Title: Proteins enriched in buoyant gradient fraction F2 versus a dense gradient fraction of Phytophthora infestans mycelial extract [1-275 of 1650]

Intracellular vesicles from Phytophthora infestans mycelium were separated from free proteins by floating a cleared extract up an iodixanol density gradient. The strain expresses two secreted effectors fused to fluorescent proteins, which float into the light fractions along with vesicle-like structures. Here the lightest of the analysed vesicle-containing fractions is compared with a dense fraction that contains few vesicles.

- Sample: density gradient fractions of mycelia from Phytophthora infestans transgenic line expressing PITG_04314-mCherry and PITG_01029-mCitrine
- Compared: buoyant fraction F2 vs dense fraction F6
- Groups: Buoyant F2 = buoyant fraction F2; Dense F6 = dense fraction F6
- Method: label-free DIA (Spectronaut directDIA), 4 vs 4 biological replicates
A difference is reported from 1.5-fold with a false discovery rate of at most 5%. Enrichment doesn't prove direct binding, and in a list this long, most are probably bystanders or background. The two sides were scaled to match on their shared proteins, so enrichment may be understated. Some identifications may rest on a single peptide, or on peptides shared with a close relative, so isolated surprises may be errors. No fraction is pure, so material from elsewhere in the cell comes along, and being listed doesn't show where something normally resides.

Of 5180 proteins tested, 1650 were enriched.

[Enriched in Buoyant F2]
symbol	protein	fold change	same direction in	q
PITG_13373	conserved hypothetical protein	890×	4/4	1e-05
PITG_05211	ATP-binding Cassette (ABC) Superfamily	470×	4/4	1e-05
PITG_08967	protein kinase, putative	410×	4/4	1e-05
PITG_06871	ankyrin-like protein	380×	4/4	2e-05
PITG_08901	protein kinase, putative	360×	2/2	0.001
PITG_18543	conserved hypothetical protein	360×	4/4	6e-05
PITG_07715	ATP-binding Cassette (ABC) Superfamily	320×	4/4	9e-05
PITG_07716	ATP-binding Cassette (ABC) Superfamily	310×	4/4	3e-05
PITG_15467	conserved hypothetical protein	300×	4/4	5e-05
PITG_20868	beta-glucan synthesis-associated protein, putative	250×	4/4	0.0002
PITG_03454	conserved hypothetical protein	240×	4/4	0.0008
PITG_00562	Mitochondrial Tricarboxylate Carrier (MTC) Family	230×	4/4	0.0003
PITG_13122	ATP-binding Cassette (ABC) Superfamily	220×	4/4	1e-05
PITG_05497	conserved hypothetical protein	220×	4/4	0.003
PITG_07710	sugar transporter, putative	210×	4/4	3e-05
PITG_17703	conserved hypothetical protein	210×	4/4	3e-05
PITG_13005	solute carrier family 2, facilitated glucose transporter, putative	210×	4/4	5e-05
PITG_17949	PNS1-like protein	210×	4/4	0.002
PITG_13395	P-type ATPase (P-ATPase) Superfamily	190×	4/4	0.0007
PITG_09665	protein kinase, putative	180×	4/4	0.0001
PITG_11139	P-type ATPase (P-ATPase) Superfamily	170×	4/4	3e-05
PITG_10168	conserved hypothetical protein	170×	4/4	0.0001
PITG_13003	glucose transporter, putative	170×	4/4	1e-05
PITG_07939	conserved hypothetical protein	160×	4/4	3e-05
PITG_17606	cation-transporting ATPase, putative	160×	4/4	2e-05
PITG_11969	ATP-binding Cassette (ABC) Superfamily	160×	4/4	2e-05
PITG_08183	conserved hypothetical protein	140×	4/4	0.0004
PITG_13407	serine protease family S33, putative	140×	4/4	1e-05
PITG_07279	transmembrane protein, putative	140×	4/4	2e-05
PITG_08018	conserved hypothetical protein	140×	4/4	1e-05
PITG_13575	ATP-binding Cassette (ABC) Superfamily	130×	4/4	2e-05
PITG_12468	Amino Acid/Auxin Permease (AAAP) Family	130×	4/4	8e-05
PITG_19659	ATP-binding Cassette (ABC) Superfamily	130×	4/4	5e-05
PITG_13396	conserved hypothetical protein	130×	4/4	2e-05
PITG_16684	transmembrane protein, putative	130×	2/2	0.002
PITG_16912	ATP-binding Cassette (ABC) Superfamily	120×	4/4	0.0002
PITG_04611	protein kinase	120×	4/4	1e-05
PITG_14141	1,3-beta-glucanosyltransferase, putative	120×	4/4	0.0001
PITG_02533	conserved hypothetical protein	110×	4/4	1e-05
PITG_17512	calcium/calmodulin-dependent protein kinase, putative	110×	4/4	3e-05
PITG_00431	calcineurin-like phosphoesterase, putative	110×	4/4	0.0004
PITG_16775	conserved hypothetical protein	110×	4/4	6e-05
PITG_02812	type I inositol-3,4-bisphosphate 4-phosphatase, putative	110×	4/4	5e-05
PITG_11690	conserved hypothetical protein	110×	4/4	1e-05
PITG_17921	P-type ATPase (P-ATPase) Superfamily	110×	4/4	2e-05
PITG_10098	conserved hypothetical protein	100×	4/4	0.0003
PITG_12872	MtN3-like protein	100×	2/2	0.004
PITG_21022	P-type ATPase (P-ATPase) Superfamily	100×	4/4	0.0001
PITG_15731	ATP-binding Cassette (ABC) Superfamily	99×	4/4	4e-05
PITG_18374	lysophosphatidylcholine acyltransferase, putative	98×	4/4	0.0002
PITG_01673	conserved hypothetical protein	98×	4/4	4e-05
PITG_00694	Sulfate Permease (SulP) Family	97×	4/4	8e-05
PITG_08946	conserved hypothetical protein	97×	4/4	0.0002
PITG_07249	conserved hypothetical protein	96×	4/4	1e-05
PITG_04398	Amino Acid/Auxin Permease (AAAP) Family	94×	4/4	1e-05
PITG_01139	conserved hypothetical protein	93×	4/4	0.0003
PITG_15846	conserved hypothetical protein	90×	4/4	2e-05
PITG_05291	animal inward rectifier K channel (IRK-C) family protein	87×	4/4	6e-05
PITG_20139	Resistance-Nodulation-Cell Division (RND) Superfamily	86×	4/4	1e-05
PITG_13661	conserved hypothetical protein	86×	4/4	4e-05
PITG_17503	conserved hypothetical protein	85×	4/4	5e-05
PITG_10141	conserved hypothetical protein	85×	4/4	5e-05
PITG_05112	protein kinase, putative	83×	4/4	3e-05
PITG_04568	protein kinase	83×	4/4	2e-05
PITG_08304	cGMP-dependent protein kinase, putative	81×	4/4	1e-05
PITG_03166	vesicle-associated membrane protein, putative	80×	4/4	6e-05
PITG_17361	mitogen-activated protein kinase, putative	75×	3/3	0.0003
PITG_03651	phospholipase D, Pi-PXPH-PLD	74×	4/4	0.0008
PITG_02362	P-type ATPase (P-ATPase) Superfamily	73×	4/4	1e-05
PITG_14727	callose synthase, putative	73×	4/4	9e-05
PITG_07455	P-type ATPase (P-ATPase) Superfamily	73×	4/4	6e-05
PITG_16866	NPP1-like protein	73×	4/4	0.0006
PITG_05386	Zinc (Zn2)-Iron (Fe2) Permease (ZIP) Family	72×	4/4	0.0002
PITG_13677	phosphatidylinositol-4-phosphate-5-kinase (PIPK-D7/GPCR-PIPK)	69×	4/4	0.0002
PITG_22391	sodium transport ATPase, putative	68×	4/4	2e-05
PITG_02000	long-chain-fatty-acid-CoA ligase, putative	68×	4/4	0.0006
PITG_06860	ATP-binding Cassette (ABC) Superfamily	67×	4/4	3e-05
PITG_13717	transmembrane protein, putative	66×	4/4	0.0004
PITG_03740	P-type ATPase (P-ATPase) Superfamily	66×	4/4	4e-05
PITG_01223	conserved hypothetical protein	66×	4/4	1e-05
PITG_00842	copine-like protein, putative	65×	4/4	3e-05
PITG_05627	conserved hypothetical protein	64×	4/4	3e-05
PITG_03652	conserved hypothetical protein	63×	4/4	0.0001
PITG_05282	phosphatidylinositol-4-phosphate-5-kinase (PIPK-D1/GPCR-PIPK)	62×	4/4	3e-05
PITG_05592	conserved hypothetical protein	60×	4/4	4e-05
PITG_21540	Resistance-Nodulation-Cell Division (RND) Superfamily	59×	4/4	2e-05
PITG_17952	Major Facilitator Superfamily (MFS)	58×	4/4	5e-05
PITG_01663	conserved hypothetical protein	58×	4/4	0.0003
PITG_16052	animal inward rectifier K channel (IRK-C) family protein	58×	4/4	1e-05
PITG_13682	hypothetical protein	58×	4/4	6e-05
PITG_04380	hypothetical protein	55×	4/4	0.0004
PITG_13660	conserved hypothetical protein	54×	4/4	0.002
PITG_02728	inositol-3,4-bisphosphate 4-phosphatase, putative	54×	4/4	5e-05
PITG_04078	Rab5 family GTPase, putative	53×	4/4	0.0002
PITG_09342	Major Facilitator Superfamily (MFS)	53×	4/4	8e-05
PITG_05115	HECT E3 ubiquitin ligase, putative	53×	4/4	0.0001
PITG_17145	conserved hypothetical protein	52×	4/4	0.0003
PITG_02658	conserved hypothetical protein	52×	4/4	2e-05
PITG_03898	serine protease family S01B, putative	52×	3/3	0.0002
PITG_07160	serine protease family S10, putative	52×	4/4	9e-05
PITG_19441	ATP-binding Cassette (ABC) Superfamily	51×	4/4	8e-05
PITG_01128	putative fatty-acid-CoA ligase, putative	51×	4/4	3e-05
PITG_02124	protein kinase, putative	51×	4/4	3e-05
PITG_00056	conserved hypothetical protein	51×	2/2	0.02
PITG_20201	divalent anion:Na symporter (DASS) family protein	51×	4/4	0.001
PITG_06021	glucokinase, putative	51×	4/4	1e-05
PITG_12980	conserved hypothetical protein	50×	4/4	0.0008
PITG_07191	protein kinase, putative	50×	4/4	0.0003
PITG_15815	transmembrane protein, putative	50×	4/4	0.0006
PITG_13185	conserved hypothetical protein	49×	4/4	0.0006
PITG_05177	conserved hypothetical protein	48×	4/4	0.0004
PITG_10980	phosphatidylinositol-4-phosphate-5-kinase (Pi-PIPK-D2)	46×	4/4	0.0001
PITG_08001	glucosylceramidase, putative	46×	4/4	5e-05
PITG_08874	conserved hypothetical protein	46×	4/4	0.0005
PITG_05421	conserved hypothetical protein	45×	4/4	0.0003
PITG_11755	putative GPI-anchored serine-threonine rich hypothetical protein	44×	4/4	2e-05
PITG_06325	conserved hypothetical protein	44×	4/4	1e-05
PITG_01398	beta-glucosidase, putative	43×	4/4	2e-05
PITG_12279	phosphoglycerate mutase family protein	43×	4/4	0.0003
PITG_02770	calcineurin-like phosphoesterase, putative	43×	4/4	0.0008
PITG_10183	conserved hypothetical protein	42×	4/4	0.0005
PITG_14970	protein kinase, putative	42×	4/4	6e-05
PITG_06170	conserved hypothetical protein	41×	4/4	0.001
PITG_03472	callose synthase, putative	41×	4/4	0.0001
PITG_01004	hypothetical protein	40×	4/4	0.0002
PITG_01370	ATP-binding Cassette (ABC) Superfamily	40×	4/4	0.0004
PITG_19842	conserved hypothetical protein	40×	4/4	0.0005
PITG_18235	transmembrane protein, putative	40×	4/4	0.0007
PITG_07948	choline dehydrogenase, putative	39×	4/4	6e-05
PITG_14047	conserved hypothetical protein	39×	4/4	8e-05
PITG_08127	hypothetical protein	39×	4/4	0.0009
PITG_17480	sodium-coupled neutral amino acid transporter, putative	38×	4/4	0.0001
PITG_13775	phosphatidylinositol kinase (PIK-J)	38×	4/4	4e-05
PITG_10971	protein kinase, putative	38×	4/4	3e-05
PITG_13635	choline transporter-like protein	37×	4/4	0.0001
PITG_02906	conserved hypothetical protein	37×	4/4	0.03
PITG_20102	conserved hypothetical protein	37×	4/4	1e-05
PITG_12466	Proton-dependent Oligopeptide Transporter (POT) Family	37×	4/4	0.0005
PITG_03957	conserved hypothetical protein	37×	4/4	0.0004
PITG_15892	calcium/calmodulin dependent protein kinase, putative	37×	4/4	1e-05
PITG_03616	conserved hypothetical protein	37×	4/4	2e-05
PITG_08898	protein kinase, putative	37×	4/4	0.0002
PITG_03473	callose synthase, putative	36×	4/4	3e-05
PITG_09699	conserved hypothetical protein	36×	4/4	4e-05
PITG_02640	conserved hypothetical protein	36×	4/4	0.0002
PITG_06358	callose synthase, putative	36×	4/4	0.0009
PITG_07861	carbohydrate-binding protein, putative	36×	4/4	0.0003
PITG_17495	protein kinase, putative	36×	4/4	0.0001
PITG_02021	dysferlin-like protein	36×	4/4	0.0007
PITG_17049	ATP-binding Cassette (ABC) Superfamily	35×	4/4	0.002
PITG_10449	ATP-binding Cassette (ABC) Superfamily	35×	4/4	0.0001
PITG_10674	CorA Metal Ion Transporter (MIT) Family	35×	4/4	2e-05
PITG_06698	ATP-binding Cassette (ABC) Superfamily	35×	4/4	0.0003
PITG_09998	conserved hypothetical protein	35×	4/4	0.003
PITG_10663	Multidrug/Oligosaccharidyl-lipid/Polysaccharide (MOP) Flippase Superfamily	35×	4/4	0.0001
PITG_18017	conserved hypothetical protein	34×	4/4	0.0005
PITG_06460	conserved hypothetical protein	34×	4/4	0.0003
PITG_15642	conserved hypothetical protein	33×	4/4	0.0005
PITG_09092	nucleoside diphosphate kinase, putative	33×	4/4	0.0001
PITG_01626	Drug/Metabolite Transporter (DMT) Superfamily	33×	4/4	1e-05
PITG_08702	conserved hypothetical protein	33×	4/4	0.0006
PITG_02660	conserved hypothetical protein	33×	4/4	3e-05
PITG_08571	Drug/Metabolite Transporter (DMT) Superfamily	33×	4/4	0.0006
PITG_13112	conserved hypothetical protein	33×	4/4	8e-05
PITG_20081	conserved hypothetical protein	32×	4/4	3e-05
PITG_00077	ubiquitin-specific protease, putative	32×	4/4	0.0002
PITG_19095	conserved hypothetical protein	32×	4/4	0.0003
PITG_09963	cellulose synthase catalytic subunit, putative	32×	4/4	1e-05
PITG_06577	conserved hypothetical protein	32×	4/4	0.0009
PITG_08072	conserved hypothetical protein	32×	4/4	0.0002
PITG_07968	protein kinase, putative	31×	4/4	0.001
PITG_13779	conserved hypothetical protein	31×	4/4	4e-05
PITG_13228	conserved hypothetical protein	31×	4/4	0.0002
PITG_09193	aquaporin, putative	31×	4/4	0.0003
PITG_02290	conserved hypothetical protein	31×	4/4	0.0005
PITG_05437	Epi6-like protease inhibitor	31×	4/4	0.0003
PITG_05660	putative GPI-anchored serine rich tenascin-like glycoprotein	30×	4/4	0.0003
PITG_11037	conserved hypothetical protein	30×	4/4	0.0003
PITG_03966	NhaC Na:H antiporter (NhaC) family protein	30×	4/4	0.0008
PITG_01777	presenilin-like protein	30×	4/4	0.0002
PITG_00023	mitoferrin-like protein	30×	4/4	0.0005
PITG_11993	glycoside hydrolase, putative	30×	4/4	4e-05
PITG_15571	Mitochondrial Carrier (MC) Family	30×	4/4	0.0007
PITG_05193	conserved hypothetical protein	29×	4/4	0.001
PITG_12256	anoctamin-like protein	29×	4/4	5e-05
PITG_04680	phosphoinositol transporter	29×	4/4	0.001
PITG_16984	cellulose synthase 4	29×	4/4	8e-05
PITG_09898	ras-like protein	29×	4/4	0.0007
PITG_18798	conserved hypothetical protein	29×	4/4	0.0009
PITG_14398	vacuolar amino acid transporter, putative	28×	4/4	3e-05
PITG_00213	hypothetical protein	28×	4/4	8e-05
PITG_12494	transmembrane protein, putative	28×	4/4	0.0003
PITG_01705	hypothetical protein	28×	4/4	0.0005
PITG_00709	conserved hypothetical protein	28×	4/4	0.0003
PITG_02532	Ca2 :Cation Antiporter (CaCA) Family	28×	4/4	0.0001
PITG_18024	conserved hypothetical protein	28×	3/3	0.0009
PITG_05011	5A endo-1,4-betaglucanase, putative	28×	4/4	0.0004
PITG_05079	glycosyltransferase	28×	4/4	0.001
PITG_17979	CorA Metal Ion Transporter (MIT) Family	28×	4/4	0.0008
PITG_01182	conserved hypothetical protein	27×	4/4	6e-05
PITG_02577	conserved hypothetical protein	27×	4/4	0.0001
PITG_06428	callose synthase, putative	27×	4/4	9e-05
PITG_12342	sulfite oxidase, putative	27×	4/4	0.0001
PITG_08532	Drug/Metabolite Transporter (DMT) Superfamily	26×	4/4	0.0005
PITG_13342	conserved hypothetical protein	26×	4/4	0.0001
PITG_02008	cleavage induced hypothetical protein	26×	4/4	5e-05
PITG_03644	Rab8 family GTPase, putative	26×	4/4	0.001
PITG_02106	conserved hypothetical protein	26×	4/4	0.0003
PITG_00209	Major Facilitator Superfamily (MFS)	26×	4/4	0.002
PITG_02260	C2 domain-containing protein, putative	26×	4/4	3e-05
PITG_13111	conserved hypothetical protein	26×	4/4	0.0004
PITG_19111	conserved hypothetical protein	26×	4/4	0.0006
PITG_12108	conserved hypothetical protein	26×	4/4	1e-05
PITG_08393	conserved hypothetical protein	26×	4/4	0.001
PITG_00973	conserved hypothetical protein	26×	4/4	0.002
PITG_06359	conserved hypothetical protein	25×	4/4	0.002
PITG_17007	cellulose synthase catalytic subunit	25×	4/4	1e-05
PITG_00219	glucan 1,3-beta-glucosidase, putative	25×	4/4	1e-05
PITG_02371	conserved hypothetical protein	25×	4/4	0.001
PITG_22804	secreted RxLR effector peptide protein, putative	25×	4/4	0.003
PITG_04505	transmembrane protein, putative	25×	4/4	0.0004
PITG_07340	conserved hypothetical protein	25×	4/4	1e-05
PITG_03784	conserved hypothetical protein	25×	4/4	5e-05
PITG_14014	ATP-binding Cassette (ABC) Superfamily	25×	4/4	0.0001
PITG_10889	conserved hypothetical protein	25×	4/4	0.0002
PITG_11963	ATP-binding Cassette (ABC) Superfamily	25×	4/4	3e-05
PITG_01476	conserved hypothetical protein	24×	4/4	0.004
PITG_10314	conserved hypothetical protein	24×	4/4	0.0003
PITG_17026	palmitoyltransferase, putative	24×	4/4	0.0002
PITG_09680	conserved hypothetical protein	24×	4/4	0.007
PITG_15149	conserved hypothetical protein	24×	4/4	0.001
PITG_04638	conserved hypothetical protein	24×	4/4	0.0003
PITG_01436	conserved hypothetical protein	24×	4/4	5e-05
PITG_04262	cysteine protease family C59, putative	24×	4/4	0.0003

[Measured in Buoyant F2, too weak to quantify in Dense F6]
gene	name	replicates detected
PITG_13558	ATP-binding Cassette (ABC) Superfamily	4/4
PITG_07115	ATP-binding Cassette (ABC) Superfamily	4/4
PITG_02085	ATP-binding Cassette (ABC) Superfamily	4/4
PITG_13002	Major Facilitator Superfamily (MFS)	4/4
PITG_13004	glucose transporter, putative	4/4
PITG_22087	ATP-binding Cassette (ABC) Superfamily	4/4
PITG_15267	phospholipid-transporting ATPase, putative	4/4
PITG_05519	phosphatidylinositol 4-phosphate 5-kinase D3 (PIPK-D3/GPCR-PIPK)	4/4
PITG_15847	conserved hypothetical protein	4/4
PITG_05856	conserved hypothetical protein	4/4
PITG_10750	beta-glucan synthesis-associated protein, putative	4/4
PITG_02581	HECT E3 ubiquitin ligase, putative	4/4
PITG_07423	conserved hypothetical protein	4/4
PITG_11906	Proton-dependent Oligopeptide Transporter (POT) Family	4/4
PITG_08536	conserved hypothetical protein	4/4
PITG_15900	ATP-binding Cassette (ABC) Superfamily	4/4
PITG_05203	ATP-binding Cassette (ABC) superfamily	4/4
PITG_04261	ATP-binding Cassette (ABC) Superfamily	4/4
PITG_13270	palmitoyltransferase, putative	4/4
PITG_07562	folate-Biopterin Transporter (FBT) family	4/4
PITG_00469	conserved hypothetical protein	4/4
PITG_13860	protein kinase, putative	4/4
PITG_02230	conserved hypothetical protein	4/4
PITG_11290	solute carrier family, facilitated glucose transporter, putative	4/4
PITG_15518	conserved hypothetical protein	4/4
PITG_08604	Arsenical Resistance-3 (ACR3) Family	4/4
PITG_16918	conserved hypothetical protein	4/4
PITG_12357	gastricsin, putative	4/4
PITG_09248	Proton-dependent Oligopeptide Transporter (POT) Family	4/4
PITG_08968	protein kinase, putative	4/4
PITG_05902	Major Facilitator Superfamily (MFS)	4/4
PITG_03415	cysteine protease family C01A, putative	4/4
PITG_14972	protein kinase, putative	4/4
PITG_13576	ATP-binding Cassette (ABC) Superfamily	4/4
PITG_03813	tripeptidyl-peptidase, putative	4/4
PITG_07134	ATP-binding Cassette (ABC) Superfamily	4/4
PITG_07022	protein kinase, putative	4/4
PITG_01553	HECT ubiquitin ligase, putative	4/4
PITG_19969	conserved hypothetical protein	4/4
PITG_22124	P-type ATPase (P-ATPase) Superfamily	4/4
PITG_13376	conserved hypothetical protein	4/4

ABC transporters, P-type ATPases, sugar and glucose transporters, protein kinases and beta-glucan synthesis proteins are prominent among the most enriched proteins, as expected for floating membranes. Ribosomal proteins are lower. Very large folds largely reflect proteins that were barely detected in the dense fraction, and are best read as enrichment, not precise ratios.